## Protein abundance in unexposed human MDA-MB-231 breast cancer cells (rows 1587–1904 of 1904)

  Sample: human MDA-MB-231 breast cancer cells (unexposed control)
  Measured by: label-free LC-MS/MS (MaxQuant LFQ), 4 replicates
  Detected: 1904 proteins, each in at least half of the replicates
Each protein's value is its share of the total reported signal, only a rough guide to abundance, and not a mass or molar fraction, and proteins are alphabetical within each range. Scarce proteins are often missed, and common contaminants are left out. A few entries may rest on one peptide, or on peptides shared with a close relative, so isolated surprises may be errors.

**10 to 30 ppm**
  AAK1 – Uncharacterized protein FLJ45252 [Q6ZSR9]
  AAMDC – Mth938 domain-containing protein [Q9H7C9]
  AARSD1 – Alanyl-tRNA editing protein Aarsd1 [Q9BTE6]
  ACAA1 – 3-ketoacyl-CoA thiolase, peroxisomal [P09110]
  ACADM – Medium-chain specific acyl-CoA dehydrogenase, mitochondrial [P11310]
  ADNP – Activity-dependent neuroprotector homeobox protein [Q9H2P0]
  AGPS – Alkyldihydroxyacetonephosphate synthase, peroxisomal [O00116]
  AKAP8L – A-kinase anchor protein 8-like [Q9ULX6]
  ALCAM – CD166 antigen [Q13740]
  AMPD2 – AMP deaminase 2 [Q01433]
  ANAPC7 – Anaphase-promoting complex subunit 7 [Q9UJX3]
  ANLN – Anillin [Q9NQW6]
  AP1G2 – AP-1 complex subunit gamma-like 2 [O75843]
  AP1S2 – AP-1 complex subunit sigma-2 [P56377]
  AP2A2 – AP-2 complex subunit alpha-2 [O94973]
  APMAP – Adipocyte plasma membrane-associated protein [Q9HDC9]
  ARHGAP35 – Rho GTPase-activating protein 35 [Q9NRY4]
  ARRB1 – Beta-arrestin-1 [P49407]
  ASAP1 – Arf-GAP with SH3 domain, ANK repeat and PH domain-containing protein 1 [Q9ULH1]
  ATP6V1G1 – V-type proton ATPase subunit G 1 [O75348]
  BCL10 – B-cell lymphoma/leukemia 10 [O95999]
  BICD2 – Protein bicaudal D homolog 2 [Q8TD16]
  BLOC1S2 – Biogenesis of lysosome-related organelles complex 1 subunit 2 [Q6QNY1]
  BOP1 – Ribosome biogenesis protein BOP1 [Q14137]
  BZW2 – eIF5-mimic protein 1 [Q9Y6E2]
  CALCOCO2 – Calcium-binding and coiled-coil domain-containing protein 2 [Q13137]
  CDCP1 – CUB domain-containing protein 1 [Q9H5V8]
  CDK5 – Cyclin-dependent kinase 5 [Q00535]
  CEBPZ – CCAAT/enhancer-binding protein zeta [Q03701]
  CEP170 – Centrosomal protein of 170 kDa [Q5SW79]
  CGGBP1 – CGG triplet repeat-binding protein 1 [Q9UFW8]
  CHCHD2/CHCHD2P9 – Coiled-coil-helix-coiled-coil-helix domain-containing protein 2 [Q9Y6H1]
  CHMP3 – Charged multivesicular body protein 3 [Q9Y3E7]
  CHRAC1 – Chromatin accessibility complex protein 1 [Q9NRG0]
  CLUH – Clustered mitochondria protein homolog [O75153]
  COX2 – Cytochrome c oxidase subunit 2 [X5C6M5]
  COX6B1 – Cytochrome c oxidase subunit 6B1 [P14854]
  COX7A2 – Cytochrome c oxidase subunit 7A2, mitochondrial [P14406]
  CREB1 – Cyclic AMP-responsive element-binding protein 1 [P16220]
  CTBP2 – C-terminal-binding protein 2 [P56545]
  CTH – Cystathionine gamma-lyase [P32929]
  CTNNB1 – Catenin beta-1 [P35222]
  CTNNBL1 – Beta-catenin-like protein 1 [Q8WYA6]
  DCTN4 – Dynactin subunit 4 [Q9UJW0]
  DDX41 – Probable ATP-dependent RNA helicase DDX41 [Q9UJV9]
  DDX42 – ATP-dependent RNA helicase DDX42 [Q86XP3]
  DDX47 – Probable ATP-dependent RNA helicase DDX47 [Q9H0S4]
  DDX56 – Probable ATP-dependent RNA helicase DDX56 [Q9NY93]
  DNAAF10 – Dynein axonemal assembly factor 10 [Q96MX6]
  DNAJB6 – DnaJ homolog subfamily B member 6 [O75190]
  DNMT1 – DNA (cytosine-5)-methyltransferase 1 [P26358]
  DNTTIP2 – Deoxynucleotidyltransferase terminal-interacting protein 2 [Q5QJE6]
  DR1 – Protein Dr1 [Q01658]
  DRG1 – Developmentally-regulated GTP-binding protein 1 [Q9Y295]
  DRG2 – Developmentally-regulated GTP-binding protein 2 [P55039]
  ECI2 – Enoyl-CoA delta isomerase 2 [O75521]
  EIF2B4 – Translation initiation factor eIF2B subunit delta [Q9UI10]
  EML2 – Echinoderm microtubule-associated protein-like 2 [O95834]
  ESYT2 – Extended synaptotagmin-2 [A0FGR8]
  ETFB – Electron transfer flavoprotein subunit beta [P38117]
  EXOC4 – Exocyst complex component 4 [Q96A65]
  EXOSC9 – Exosome complex component RRP45 [Q06265]
  F3 – Tissue factor [P13726]
  FAM3C – Protein FAM3C [Q92520]
  FHL1 – Four and a half LIM domains protein 1 [Q5JXI2]
  FKBP5 – Peptidyl-prolyl cis-trans isomerase FKBP5 [Q13451]
  FNBP1 – Formin-binding protein 1 [Q96RU3]
  FTSJ3 – pre-rRNA 2'-O-ribose RNA methyltransferase FTSJ3 [Q8IY81]
  FXR2 – RNA-binding protein FXR2 [P51116]
  GATAD2A – Transcriptional repressor p66-alpha [Q86YP4]
  GATAD2B – Transcriptional repressor p66-beta [Q8WXI9]
  GEMIN5 – Gem-associated protein 5 [Q8TEQ6]
  GOLGA4 – Golgin subfamily A member 4 [Q13439]
  GPD2 – Glycerol-3-phosphate dehydrogenase, mitochondrial [P43304]
  GRHPR – Glyoxylate reductase/hydroxypyruvate reductase [Q9UBQ7]
  GSDMD – Gasdermin-D [P57764]
  GSDME – Gasdermin-E [O60443]
  GTF2I – General transcription factor II-I [P78347]
  HGH1 – Protein HGH1 homolog [Q9BTY7]
  HSD17B11 – Estradiol 17-beta-dehydrogenase 11 [Q8NBQ5]
  IGBP1 – Immunoglobulin-binding protein 1 [P78318]
  IKBKG – NF-kappa-B essential modulator [Q9Y6K9]
  KIAA1217 – Sickle tail protein homolog [Q5T5P2]
  KIF15 – Kinesin-like protein KIF15 [Q9NS87]
  KIF2C – Kinesin-like protein KIF2C [Q99661]
  KRR1 – KRR1 small subunit processome component homolog [Q13601]
  LAMC1 – Laminin subunit gamma-1 [P11047]
  LAMTOR5 – Ragulator complex protein LAMTOR5 [O43504]
  LARP4B – La-related protein 4B [Q92615]
  LRPAP1 – Alpha-2-macroglobulin receptor-associated protein [P30533]
  LSS – Lanosterol synthase [P48449]
  MAPKAPK2 – MAP kinase-activated protein kinase 2 [P49137]
  MBOAT7 – Membrane-bound acylglycerophosphatidylinositol O-acyltransferase MBOAT7 [Q96N66]
  MBP – Myelin basic protein [P02686]
  MRPS22 – Small ribosomal subunit protein mS22 [P82650]
  MTREX – Exosome RNA helicase MTR4 [P42285]
  MYCBP – c-Myc-binding protein [Q99417]
  MYG1 – MYG1 exonuclease [Q9HB07]
  NAPG – Gamma-soluble NSF attachment protein [Q99747]
  NAT10 – RNA cytidine acetyltransferase [Q9H0A0]
  NES – Nestin [P48681]
  NIBAN1 – Protein Niban 1 [Q9BZQ8]
  NOC2L – Nucleolar complex protein 2 homolog [Q9Y3T9]
  NOL7 – U3 small nucleolar RNA-associated protein NOL7 [Q9UMY1]
  NOP53 – Ribosome biogenesis protein NOP53 [Q9NZM5]
  NUDT2 – Bis(5'-nucleosyl)-tetraphosphatase [asymmetrical] [P50583]
  NUF2 – Kinetochore protein Nuf2 [Q9BZD4]
  OCRL – Inositol polyphosphate 5-phosphatase OCRL [Q01968]
  OGDH – 2-oxoglutarate dehydrogenase complex component E1 [Q02218]
  OSTF1 – Osteoclast-stimulating factor 1 [Q92882]
  PACS1 – Phosphofurin acidic cluster sorting protein 1 [Q6VY07]
  PANK4 – 4'-phosphopantetheine phosphatase [Q9NVE7]
  PATL1 – Protein PAT1 homolog 1 [Q86TB9]
  PBK – Lymphokine-activated killer T-cell-originated protein kinase [Q96KB5]
  PCM1 – Pericentriolar material 1 protein [Q15154]
  PDCD6 – Programmed cell death protein 6 [O75340]
  PGP – Glycerol-3-phosphate phosphatase [A6NDG6]
  PHF6 – PHD finger protein 6 [Q8IWS0]
  PLPBP – Pyridoxal phosphate homeostasis protein [O94903]
  PLRG1 – Pleiotropic regulator 1 [O43660]
  PML – Protein PML [P29590]
  POFUT1 – GDP-fucose protein O-fucosyltransferase 1 [Q9H488]
  POLDIP3 – Polymerase delta-interacting protein 3 [Q9BY77]
  POLR2B – DNA-directed RNA polymerase II subunit RPB2 [P30876]
  PPIL1 – Peptidyl-prolyl cis-trans isomerase-like 1 [Q9Y3C6]
  PPP1R7 – Protein phosphatase 1 regulatory subunit 7 [Q15435]
  PPP2CB – Serine/threonine-protein phosphatase 2A catalytic subunit beta isoform [P62714]
  PROSER2 – Proline and serine-rich protein 2 [Q86WR7]
  PRPF6 – Pre-mRNA-processing factor 6 [O94906]
  PYCR2 – Pyrroline-5-carboxylate reductase 2 [Q96C36]
  PYM1 – Partner of Y14 and mago [Q9BRP8]
  RAB8B – Ras-related protein Rab-8B [Q92930]
  RABGAP1 – Rab GTPase-activating protein 1 [Q9Y3P9]
  RABIF – Guanine nucleotide exchange factor MSS4 [P47224]
  RAD21 – Double-strand-break repair protein rad21 homolog [O60216]
  RAPH1 – Ras-associated and pleckstrin homology domains-containing protein 1 [Q70E73]
  RBM17 – Splicing factor 45 [Q96I25]
  RBMXL1 – RNA binding motif protein, X-linked-like-1 [Q96E39]
  RHOG – Rho-related GTP-binding protein RhoG [P84095]
  RNF20 – E3 ubiquitin-protein ligase BRE1A [Q5VTR2]
  RNF214 – RING finger protein 214 [Q8ND24]
  RNMT – mRNA cap guanine-N(7) methyltransferase [O43148]
  RNPS1 – RNA-binding protein with serine-rich domain 1 [Q15287]
  ROCK1 – Rho-associated protein kinase 1 [Q13464]
  RPL7L1 – Ribosomal protein uL30-like [Q6DKI1]
  RRAGC/RRAGD – Ras-related GTP-binding protein C [Q9HB90]
  RRAS2 – Ras-related protein R-Ras2 [P62070]
  RRP1 – Ribosomal RNA processing protein 1 homolog A [P56182]
  SAFB2 – Scaffold attachment factor B2 [Q14151]
  SEC24A – Protein transport protein Sec24A [O95486]
  SF3B6 – Splicing factor 3B subunit 6 [Q9Y3B4]
  SKIC8 – Superkiller complex protein 8 [Q9GZS3]
  SLC16A3 – Monocarboxylate transporter 4 [O15427]
  SLC35B2 – Adenosine 3'-phospho 5'-phosphosulfate transporter 1 [Q8TB61]
  SLC4A1AP – Kanadaptin [Q9BWU0]
  SMARCC1 – SWI/SNF complex subunit SMARCC1 [Q92922]
  SMARCC2 – SWI/SNF complex subunit SMARCC2 [Q8TAQ2]
  SMTN – Smoothelin [P53814]
  SPC24 – Kinetochore protein Spc24 [Q8NBT2]
  SSR1 – Translocon-associated protein subunit alpha [P43307]
  STAMBP – STAM-binding protein [O95630]
  STRN – Striatin [O43815]
  STT3A – Dolichyl-diphosphooligosaccharide--protein glycosyltransferase subunit STT3A [P46977]
  STX7 – Syntaxin-7 [O15400]
  SUPT6H – Transcription elongation factor SPT6 [Q7KZ85]
  TBCE – Tubulin-specific chaperone E [Q15813]
  THOC3 – THO complex subunit 3 [Q96J01]
  TIMM44 – Mitochondrial import inner membrane translocase subunit TIM44 [O43615]
  TK1 – Thymidine kinase, cytosolic [P04183]
  TPP2 – Tripeptidyl-peptidase 2 [P29144]
  TRIM32 – E3 ubiquitin-protein ligase TRIM32 [Q13049]
  TSG101 – Tumor susceptibility gene 101 protein [Q99816]
  UBLCP1 – Ubiquitin-like domain-containing CTD phosphatase 1 [Q8WVY7]
  UMPS – Uridine 5'-monophosphate synthase [P11172]
  USP15 – Ubiquitin carboxyl-terminal hydrolase 15 [Q9Y4E8]
  USP7 – Ubiquitin carboxyl-terminal hydrolase 7 [Q93009]
  VAMP3/VAMP2 – Vesicle-associated membrane protein 3 [Q15836]
  WASF2 – Actin-binding protein WASF2 [Q9Y6W5]
  WASHC4 – WASH complex subunit 4 [Q2M389]
  WBP2 – WW domain-binding protein 2 [Q969T9]
  WDR26 – WD repeat-containing protein 26 [Q9H7D7]
  WDR36 – WD repeat-containing protein 36 [Q8NI36]
  WDR43 – WD repeat-containing protein 43 [Q15061]
  WNK1 – Serine/threonine-protein kinase WNK1 [Q9H4A3]
  XPO7 – Exportin-7 [Q9UIA9]
  XPOT – Exportin-T [O43592]
  YLPM1 – YLP motif-containing protein 1 [P49750]
  ZRANB2 – Zinc finger Ran-binding domain-containing protein 2 [O95218]

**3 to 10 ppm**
  ABI1 – Abl interactor 1 [Q8IZP0]
  ACAA2 – 3-ketoacyl-CoA thiolase, mitochondrial [P42765]
  ACOT1/ACOT2 – Acyl-coenzyme A thioesterase 1 [Q86TX2]
  ACOT13 – Acyl-coenzyme A thioesterase 13 [Q9NPJ3]
  ACSL1 – Long-chain-fatty-acid--CoA ligase 1 [P33121]
  ADO – 2-aminoethanethiol dioxygenase [Q96SZ5]
  ANKHD1 – Ankyrin repeat and KH domain-containing protein 1 [Q8IWZ3]
  ANKRD17 – Ankyrin repeat domain-containing protein 17 [O75179]
  APPL1 – DCC-interacting protein 13-alpha [Q9UKG1]
  ARFIP2 – Arfaptin-2 [P53365]
  ARHGAP12 – Rho GTPase-activating protein 12 [Q8IWW6]
  ARID1A – AT-rich interactive domain-containing protein 1A [O14497]
  ASAH1 – Acid ceramidase [A0A1B0GTP7]
  ATOX1 – Copper transport protein ATOX1 [O00244]
  ATP5PO – ATP synthase peripheral stalk subunit OSCP, mitochondrial [P48047]
  B7Z4Q0 – ADP-ribosylation factor GTPase-activating protein 3
  BABAM1 – BRISC and BRCA1-A complex member 1 [Q9NWV8]
  BACC1 – BPTF-associated chromatin complex component 1 [Q8IXM2]
  BCAR1 – Breast cancer anti-estrogen resistance protein 1 [P56945]
  C11orf68 – UPF0696 protein C11orf68 [Q9H3H3]
  CASP3 – Caspase-3 [P42574]
  CBX5 – Chromobox protein homolog 5 [P45973]
  CC2D1A – Coiled-coil and C2 domain-containing protein 1A [Q6P1N0]
  CD2BP2 – CD2 antigen cytoplasmic tail-binding protein 2 [O95400]
  CDC16 – Cell division cycle protein 16 homolog [Q13042]
  CDK7 – Cyclin-dependent kinase 7 [P50613]
  CLASP2 – CLIP-associating protein 2 [O75122]
  CLNS1A – Methylosome subunit pICln [P54105]
  CNOT10 – CCR4-NOT transcription complex subunit 10 [Q9H9A5]
  CPSF2 – Cleavage and polyadenylation specificity factor subunit 2 [Q9P2I0]
  CTR9 – RNA polymerase-associated protein CTR9 homolog [Q6PD62]
  CTTNBP2NL – CTTNBP2 N-terminal-like protein [Q9P2B4]
  DDX51 – ATP-dependent RNA helicase DDX51 [Q8N8A6]
  DERA – Deoxyribose-phosphate aldolase [Q9Y315]
  DYNLT3 – Dynein light chain Tctex-type 3 [P51808]
  EHBP1 – EH domain-binding protein 1 [Q8NDI1]
  EMC1 – ER membrane protein complex subunit 1 [Q8N766]
  EXOC6B – Exocyst complex component 6B [Q9Y2D4]
  EXOC7 – Exocyst complex component 7 [Q9UPT5]
  EXOSC7 – Exosome complex component RRP42 [Q15024]
  FKBP15 – FK506-binding protein 15 [Q5T1M5]
  FRG1 – Protein FRG1 [Q14331]
  GBA1 – Lysosomal acid glucosylceramidase [P04062]
  GBF1 – Golgi-specific brefeldin A-resistance guanine nucleotide exchange factor 1 [Q92538]
  GMPPB – Mannose-1-phosphate guanylyltransferase catalytic subunit beta [Q9Y5P6]
  GNAS – Guanine nucleotide-binding protein G(s) subunit alpha isoforms short [P63092]
  GOPC – Golgi-associated PDZ and coiled-coil motif-containing protein [Q9HD26]
  GRN – Progranulin [P28799]
  HBS1L – HBS1-like protein [Q9Y450]
  HTRA2 – Serine protease HTRA2, mitochondrial [O43464]
  IFIT1 – Antiviral innate immune response effector IFIT1 [P09914]
  IGF2R – Cation-independent mannose-6-phosphate receptor [P11717]
  IK – Protein Red [Q13123]
  IMUP – Immortalization up-regulated protein [Q9GZP8]
  IRF2BP2 – Interferon regulatory factor 2-binding protein 2 [Q7Z5L9]
  ITPRID2 – Protein ITPRID2 [P28290]
  KANK2 – KN motif and ankyrin repeat domain-containing protein 2 [Q63ZY3]
  KIF1C – Kinesin-like protein KIF1C [O43896]
  LAMB2 – Laminin subunit beta-2 [P55268]
  LIMCH1 – LIM and calponin homology domains-containing protein 1 [Q9UPQ0]
  LITAF – Transducin-like enhancer protein 2 [H0YNI7]
  LMAN2 – Vesicular integral-membrane protein VIP36 [Q12907]
  LNPEP – Leucyl-cystinyl aminopeptidase [Q9UIQ6]
  LRRC40 – Leucine-rich repeat-containing protein 40 [Q9H9A6]
  MAP2K2 – Dual specificity mitogen-activated protein kinase kinase 2 [P36507]
  MAPKAPK3 – MAP kinase-activated protein kinase 3 [Q16644]
  MCRIP1 – Mapk-regulated corepressor-interacting protein 1 [C9JLW8]
  MLH1 – DNA mismatch repair protein Mlh1 [P40692]
  MNAT1 – CDK-activating kinase assembly factor MAT1 [P51948]
  MSTO1 – Protein misato homolog 1 [Q9BUK6]
  NCBP1 – Nuclear cap-binding protein subunit 1 [Q09161]
  NDUFA2 – NADH dehydrogenase [ubiquinone] 1 alpha subcomplex subunit 2 [O43678]
  NEDD4 – E3 ubiquitin-protein ligase NEDD4 [P46934]
  NEK9 – Serine/threonine-protein kinase Nek9 [Q8TD19]
  NKRF – NF-kappa-B-repressing factor [O15226]
  NSA2 – Ribosome biogenesis protein NSA2 homolog [O95478]
  PAGE5 – P antigen family member 5 [Q96GU1]
  PGRMC2 – Membrane-associated progesterone receptor component 2 [O15173]
  PI4K2A – Phosphatidylinositol 4-kinase type 2-alpha [Q9BTU6]
  PMM2 – Phosphomannomutase 2 [O15305]
  PNPT1 – Polyribonucleotide nucleotidyltransferase 1, mitochondrial [Q8TCS8]
  POLD1 – DNA polymerase delta catalytic subunit [P28340]
  POLR1G – DNA-directed RNA polymerase I subunit RPA34 [O15446]
  POLR2J – DNA-directed RNA polymerase II subunit RPB11-a [P52435]
  PPP1R8 – Nuclear inhibitor of protein phosphatase 1 [Q12972]
  PPP3R1 – Calcineurin subunit B type 1 [P63098]
  PRIM2 – DNA primase large subunit [P49643]
  PRRC2A – Protein PRRC2A [P48634]
  RBM27/RBM26 – RNA-binding protein 27 [Q9P2N5]
  RFC4 – Replication factor C subunit 4 [P35249]
  RIOX1 – Ribosomal oxygenase 1 [Q9H6W3]
  RMDN1 – Regulator of microtubule dynamics protein 1 [Q96DB5]
  RNF181 – E3 ubiquitin-protein ligase RNF181 [Q9P0P0]
  RPAP3 – RNA polymerase II-associated protein 3 [Q9H6T3]
  RRP1B – Ribosomal RNA processing protein 1 homolog B [Q14684]
  RRP9 – U3 small nucleolar RNA-interacting protein 2 [O43818]
  RSF1 – Remodeling and spacing factor 1 [Q96T23]
  S100A3 – Protein S100-A3 [P33764]
  SCYL1 – N-terminal kinase-like protein [Q96KG9]
  SH3GLB2 – Endophilin-B2 [Q9NR46]
  SHTN1 – Shootin-1 [A0MZ66]
  SNX17 – Sorting nexin-17 [Q15036]
  SPART – Spartin [Q8N0X7]
  SREK1 – Splicing regulatory glutamine/lysine-rich protein 1 [Q8WXA9]
  STK10 – Serine/threonine-protein kinase 10 [O94804]
  STK39 – STE20/SPS1-related proline-alanine-rich protein kinase [Q9UEW8]
  STRIP1/STRIP2 – Striatin-interacting protein 1 [Q5VSL9]
  STRN3 – Striatin-3 [Q13033]
  TBC1D17 – TBC1 domain family member 17 [Q9HA65]
  TBC1D23 – TBC1 domain family member 23 [Q9NUY8]
  TBRG4 – FAST kinase domain-containing protein 4 [Q969Z0]
  TFIP11 – Tuftelin-interacting protein 11 [Q9UBB9]
  TOMM70 – Mitochondrial import receptor subunit TOM70 [O94826]
  TRIP11 – Thyroid receptor-interacting protein 11 [Q15643]
  TYMS – Thymidylate synthase [P04818]
  UBA5 – Ubiquitin-like modifier-activating enzyme 5 [Q9GZZ9]
  UBAP2 – Ubiquitin-associated protein 2 [Q5T6F2]
  UBASH3B – Ubiquitin-associated and SH3 domain-containing protein B [Q8TF42]
  UBE2R2 – Ubiquitin-conjugating enzyme E2 R2 [Q712K3]
  UCK2/UCK1 – Uridine-cytidine kinase 2 [Q9BZX2]
  VPS35L – VPS35 endosomal protein-sorting factor-like [Q7Z3J2]
  WDHD1 – WD repeat and HMG-box DNA-binding protein 1 [O75717]
  WDR3 – WD repeat-containing protein 3 [Q9UNX4]
  WDR6 – tRNA (34-2'-O)-methyltransferase regulator WDR6 [Q9NNW5]
  WDR62 – WD repeat-containing protein 62 [O43379]
  ZPR1 – Zinc finger protein ZPR1 [O75312]

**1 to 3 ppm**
  AKT1S1 – Proline-rich AKT1 substrate 1 [Q96B36]
  DNAJC3 – DnaJ homolog subfamily C member 3 [Q13217]
  GIT2 – ARF GTPase-activating protein GIT2 [Q14161]
  RBM15 – RNA-binding protein 15 [Q96T37]